Title: At1g05320 (Uncharacterized protein At1g05320) in Arabidopsis thaliana

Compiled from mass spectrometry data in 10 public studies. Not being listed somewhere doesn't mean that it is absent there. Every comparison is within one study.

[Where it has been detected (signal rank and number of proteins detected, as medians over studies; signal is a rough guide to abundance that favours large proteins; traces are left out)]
- leaf epidermis (Arabidopsis thaliana with Fusarium graminearum) — #490 of 3600 (1 study)
- leaf epidermis — #540 of 3700 (1 study)
- seedling — #2100 of 5400 (4 studies, 360 to 4300)
- whole plant — #2500 of 5400 (2 studies, 1500 to 3400)

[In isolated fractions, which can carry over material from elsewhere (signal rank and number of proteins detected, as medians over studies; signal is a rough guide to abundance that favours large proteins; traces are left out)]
- leaf, membranes — #300 of 1500 (1 study)

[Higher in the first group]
- leaves of 5-week-old Arabidopsis thaliana Col-0 plants; 8 h high light vs normal light: 2.3× (n=4)
- 6-day-old Arabidopsis thaliana Col-0 seedlings; lincomycin vs untreated, in Col-0: 2.6× (n=3)
- Arabidopsis thaliana plants; nitrogen starvation vs control with nitrogen, in atg7 knockout: 1.8× (n=4)